== Glycine max LOC100499720, TRASH domain-containing protein ==

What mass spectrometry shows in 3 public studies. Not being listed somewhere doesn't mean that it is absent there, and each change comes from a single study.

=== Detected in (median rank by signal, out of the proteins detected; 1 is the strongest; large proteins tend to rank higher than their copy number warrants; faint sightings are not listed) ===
• root	rank 360 of 5500 (1 study)
• tempeh (microbial community with Glycine max)	rank 210 of 1100 (1 study)
• leaf	rank 1200 of 1900 (1 study)